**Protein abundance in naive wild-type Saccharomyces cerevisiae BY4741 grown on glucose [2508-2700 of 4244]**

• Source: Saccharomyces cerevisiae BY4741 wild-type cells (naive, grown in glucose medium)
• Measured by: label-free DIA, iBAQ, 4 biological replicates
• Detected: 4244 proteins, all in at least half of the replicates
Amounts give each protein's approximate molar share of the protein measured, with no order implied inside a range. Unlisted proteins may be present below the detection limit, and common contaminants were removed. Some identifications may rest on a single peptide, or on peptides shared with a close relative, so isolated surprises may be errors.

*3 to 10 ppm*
Aminodeoxychorismate synthase (ABZ1) [P37254]; Assembly-complementing factor 4 (ACF4) [P47129]; Protein AFG1 (AFG1) [P32317]; Altered inheritance of mitochondria protein 24, mitochondrial (AIM24) [P47127]; Altered inheritance of mitochondria protein 3 (AIM3) [P38266]; Dolichyl pyrophosphate Man9GlcNAc2 alpha-1,3-glucosyltransferase (ALG6) [Q12001]; Sterol O-acyltransferase 2 (ARE2) [P53629]; Protein ARG5,6, mitochondrial (ARG5,6) [Q01217]; Protein AST1 (AST1) [P35183]; Autophagy-related protein 8 (ATG8) [P38182]; Mitochondrial ATPase complex subunit ATP10 (ATP10) [P18496]; Inositol phosphorylceramide synthase catalytic subunit AUR1 (AUR1) [P36107].
Leu/Val/Ile amino-acid permease (BAP2) [P38084]; SRR1-like protein BER1 (BER1) [Q06688]; Biotin synthase, mitochondrial (BIO2) [P32451]; Kynurenine 3-monooxygenase (BNA4) [P38169]; Nascent polypeptide-associated complex subunit beta-2 (BTT1) [P40314]; Coenzyme A biosynthesis protein 3 (CAB3) [P36076]; Translation initiation factor eIF2 assembly protein (CDC123) [Q05791]; Phospholipid-transporting ATPase accessory subunit CDC50 (CDC50) [P25656]; 3-oxoacyl-[acyl-carrier-protein] synthase homolog (CEM1) [P39525]; Cytosolic Fe-S cluster assembly factor CFD1 (CFD1) [P40558]; mRNA cleavage and polyadenylation factor CLP1 (CLP1) [Q08685]; Cytochrome c oxidase assembly factor 1 (COA1) [P40452].
Conserved oligomeric Golgi complex subunit 4 (COG4) [Q06096]; Conserved oligomeric Golgi complex subunit 6 (COG6) [P53959]; CTD kinase subunit alpha (CTK1) [Q03957]; Cell wall protein CWP1 (CWP1) [P28319]; Oligo(A)/oligo(T)-binding protein (DAT1) [P13483]; Spliceosomal protein DIB1 (DIB1) [Q06819]; Protein DLS1 (DLS1) [P40366]; E3 ubiquitin-protein ligase DMA1 (DMA1) [P38823]; Diacylglycerol pyrophosphate phosphatase 1 (DPP1) [Q05521]; tRNA-dihydrouridine(20a/20b) synthase [NAD(P)+] (DUS4) [Q06063]; Chromatin modification-related protein EAF6 (EAF6) [P47128]; 3,2-trans-enoyl-CoA isomerase (ECI1) [Q05871].
Protein ECM25 (ECM25) [P32525]; ER membrane protein complex subunit 6 (EMC6) [Q12431]; SRP-independent targeting protein 2 (ENV10) [Q99382]; Lanosterol synthase ERG7 (ERG7) [P38604]; Silencing boundary-establishment protein FUB1 (FUB1) [P25659]; Glutamate decarboxylase (GAD1) [Q04792]; Galactokinase (GAL1) [P04385]; Mediator of RNA polymerase II transcription subunit 15 (GAL11) [P19659]; SNF1 protein kinase subunit beta-3 (GAL83) [Q04739]; Guanine nucleotide-binding protein alpha-2 subunit (GPA2) [P10823]; Glycosylphosphatidylinositol anchor biosynthesis protein 11 (GPI11) [Q06636]; GPN-loop GTPase 3 (GPN3) [Q06543].
Monothiol glutaredoxin-6 (GRX6) [Q12438]; GTP-binding protein GTR2 (GTR2) [P53290]; Glycerol-3-phosphate dehydrogenase, mitochondrial (GUT2) [P32191]; GTPase-activating protein GYP5 (GYP5) [Q12344]; Serine/threonine-protein kinase HAL5 (HAL5) [P38970]; Protoporphyrinogen oxidase (HEM14) [P40012]; Histidine permease (HIP1) [P06775]; 3-hydroxy-3-methylglutaryl-coenzyme A reductase 2 (HMG2) [P12684]; THO complex subunit HPR1 (HPR1) [P17629]; NAD-dependent protein deacetylase HST2 (HST2) [P53686]; Inhibitor of glycogen debranching 1 (IGD1) [P43598]; Phosphatidylinositol 4,5-bisphosphate 5-phosphatase INP54 (INP54) [Q08227].
ISWI one complex protein 4 (IOC4) [Q04213]; Protein IVY1 (IVY1) [Q04934]; J-type co-chaperone JAC1, mitochondrial (JAC1) [P53193]; Importin beta-like protein KAP122 (KAP122) [P32767]; Inositol hexakisphosphate kinase 1 (KCS1) [Q12494]; Serine/threonine-protein kinase KIN28 (KIN28) [P06242]; Lipid droplet organization protein LDO45 (LDO45) [P40218]; Phospholipid:diacylglycerol acyltransferase (LRO1) [P40345]; LSM complex subunit LSM3 (LSM3) [P57743]; Mediator of RNA polymerase II transcription subunit 1 (MED1) [Q12321]; Homocysteine S-methyltransferase 1 (MHT1) [Q12525]; CBK1 kinase activator protein MOB2 (MOB2) [P43563].
Protein MPE1 (MPE1) [P35728]; Small ribosomal subunit protein mS27 (MRP13) [P12686]; Large ribosomal subunit protein uL23m (MRP20) [P32387]; Small ribosomal subunit protein bS21m (MRP21) [P38175]; Large ribosomal subunit protein uL13m (MRPL23) [Q12487]; Large ribosomal subunit protein bL31m (MRPL36) [P36531]; Large ribosomal subunit protein mL53 (MRPL44) [P19956]; Mitochondrial RNA-splicing protein MRS4 (MRS4) [P23500]; MIOREX complex component 12 (MRX12) [P47084]; Branchpoint-bridging protein (MSL5) [Q12186]; U1 small nuclear ribonucleoprotein A (MUD1) [P32605]; Splicing factor MUD2 (MUD2) [P36084].
Protein MUM2 (MUM2) [P38236]; Myosin-1 (MYO1) [P08964]; Myosin-4 (MYO4) [P32492]; SAGA complex subunit NGG1 (NGG1) [P32494]; Nucleolar complex protein 4 (NOC4) [Q06512]; Nitrogen permease reactivator protein (NPR1) [P22211]; Protein N-terminal amidase (NTA1) [P40354]; Nucleoporin NUP120 (NUP120) [P35729]; Mediator of RNA polymerase II transcription subunit 5 (NUT1) [P53114]; Mitochondrial metalloendopeptidase OMA1 (OMA1) [P36163]; Transcriptional repressor OPI1 (OPI1) [P21957]; Origin recognition complex subunit 4 (ORC4) [P54791].
Carboxypeptidase Y-deficient protein 8 (PEP8) [P40335]; Protein PET54 (PET54) [P10834]; Low-affinity phosphate transporter PHO90 (PHO90) [P39535]; Phosphatidylinositol 4-kinase PIK1 (PIK1) [P39104]; V-type ATPase assembly factor PKR1 (PKR1) [Q03880]; Calcium-transporting ATPase 2 (PMC1) [P38929]; Dolichyl-phosphate-mannose--protein mannosyltransferase 3 (PMT3) [P47190]; Dolichyl-phosphate-mannose--protein mannosyltransferase 6 (PMT6) [P42934]; DNA polymerase delta catalytic subunit (POL3) [P15436]; DNA polymerase delta small subunit (POL31) [P46957]; DNA polymerase delta subunit 3 (POL32) [P47110]; Ribonucleases P/MRP protein subunit POP1 (POP1) [P41812].
Ribonucleases P/MRP protein subunit POP8 (POP8) [P38208]; DNA primase large subunit (PRI2) [P20457]; Pheromone-regulated membrane protein 5 (PRM5) [P40476]; Phosphatidylserine decarboxylase proenzyme 1, mitochondrial (PSD1) [P39006]; Protein PSP1 (PSP1) [P50896]; Phosphatase PSR1 (PSR1) [Q07800]; Serine/threonine-protein phosphatase 4 regulatory subunit 2 (PSY4) [P38193]; Tyrosine-protein phosphatase 1 (PTP1) [P25044]; mRNA-binding protein PUF2 (PUF2) [Q12221]; Respiratory supercomplex factor 1, mitochondrial (RCF1) [Q03713]; Transcriptional regulatory protein RCO1 (RCO1) [Q04779]; Bifunctional protein RIB2 (RIB2) [Q12362].
Ribosomal lysine N-methyltransferase 1 (RKM1) [Q08961]; Ribosomal lysine N-methyltransferase 3 (RKM3) [P38222]; Chromatin assembly factor 1 subunit A (RLF2) [Q12495]; RNA-binding protein RMD9, mitochondrial (RMD9) [P53140]; Ribonuclease T2-like (RNY1) [Q02933]; RQC trigger complex subunit RQT4 (RQT4) [P36119]; Chromatin structure-remodeling complex subunit RSC1 (RSC1) [P53236]; Transcriptional regulatory protein RXT3 (RXT3) [Q07458]; Sorting assembly machinery 37 kDa subunit (SAM37) [P50110]; SIT4-associating protein SAP190 (SAP190) [P36123]; Transcriptional regulatory protein SAP30 (SAP30) [P38429]; Protein SCO1, mitochondrial (SCO1) [P23833].
Succinate dehydrogenase [ubiquinone] flavoprotein subunit, mitochondrial (SDH1) [Q00711]; Succinate dehydrogenase [ubiquinone] iron-sulfur subunit, mitochondrial (SDH2) [P21801]; Exocyst complex component SEC6 (SEC6) [P32844]; Histone-lysine N-methyltransferase, H3 lysine-36 specific (SET2) [P46995]; COMPASS component SHG1 (SHG1) [P38337]; SIR4-interacting protein SIF2 (SIF2) [P38262]; SNF1 protein kinase subunit beta-2 (SIP2) [P34164]; Regulatory protein SIR4 (SIR4) [P11978]; Transcription factor SKN7 (SKN7) [P38889]; Chitin synthase regulator SKT5 (SKT5) [P34226]; SWI/SNF chromatin-remodeling complex subunit SNF5 (SNF5) [P18480]; Pre-mRNA-splicing factor SNU114 (SNU114) [P36048].
23 kDa U4/U6.U5 small nuclear ribonucleoprotein component (SNU23) [Q12368]; Sporulation-specific protein 73 (SPO73) [P40031]; Sporulation-specific protein 1 (SPS1) [P08458]; Protein SPT2 (SPT2) [P06843]; Mediator of RNA polymerase II transcription subunit 17 (SRB4) [P32569]; Mediator of RNA polymerase II transcription subunit 22 (SRB6) [P32570]; Lethal(2) giant larvae protein homolog SRO7 (SRO7) [Q12038]; General transcription and DNA repair factor IIH subunit SSL1 (SSL1) [Q04673]; Protein STE50 (STE50) [P25344]; F(1)-ATPase inhibitor STF1, mitochondrial (STF1) [P01098]; SWR1-complex protein 4 (SWC4) [P53201]; Syntaxin-8 (SYN8) [P31377].
Cell division cycle protein CDT1 (TAH11) [P47112]; Target of rapamycin complex 1 subunit TCO89 (TCO89) [Q08921]; Protein TEX1 (TEX1) [P53851]; Transcription initiation factor IIE subunit alpha (TFA1) [P36100]; General transcription and DNA repair factor IIH subunit TFB1 (TFB1) [P32776]; General transcription and DNA repair factor IIH subunit TFB2 (TFB2) [Q02939]; Transcription factor tau 95 kDa subunit (TFC1) [P32367]; t-SNARE affecting a late Golgi compartment protein 1 (TLG1) [Q03322]; tRNA (32-2'-O)-methyltransferase regulator TRM732 (TRM732) [Q03496]; Transposon Ty1-PR3 Gag-Pol polyprotein (TY1B-PR3) [P0C2J1]; NEDD8-conjugating enzyme UBC12 (UBC12) [P52491]; Ubiquitin carboxyl-terminal hydrolase 12 (UBP12) [P39538].
Ubiquitin fusion degradation protein 4 (UFD4) [P33202]; Vacuolar basic amino acid transporter 4 (VBA4) [Q04602]; tRNA endonuclease VMS1 (VMS1) [Q04311]; Vacuolar protein sorting-associated protein 35 (VPS35) [P34110]; Vacuolar protein sorting-associated protein 9 (VPS9) [P54787]; Protein YAE1 (YAE1) [P47118]; Dual specificity protein kinase YAK1 (YAK1) [P14680]; UPF0768 protein YBL029C-A (YBL029C-A) [Q3E756]; Uncharacterized protein YBL081W (YBL081W) [P38180]; Uncharacterized protein YCR043C (YCR043C) [P25361]; FAS1 domain-containing protein YDR262W (YDR262W) [Q12331]; Putative methyltransferase YGR283C (YGR283C) [P53336].
Putative uncharacterized protein YHR045W (YHR045W) [P38775]; Uncharacterized protein YIL002W-A (YIL002W-A) [Q3E7Z5]; Protein YIP5 (YIP5) [P53108]; TMEM14 protein homolog YJR085C (YJR085C) [P47131]; Uncharacterized protein YJR107C-A (YJR107C-A) [P0CT86]; ATP-dependent DNA helicase II subunit 1 (YKU70) [P32807]; Uncharacterized protein YML108W (YML108W) [Q03759]; WD repeat-containing protein YMR102C (YMR102C) [Q03177]; Uncharacterized protein YNL050C (YNL050C) [P53952]; GTP-binding protein YPT32/YPT11 (YPT32) [P51996]; Ran-specific GTPase-activating protein 30 (YRB30) [P53107]; Endoribonuclease YSH1 (YSH1) [Q06224].
Mitochondrial inner membrane m-AAA protease component YTA12 (YTA12) [P40341].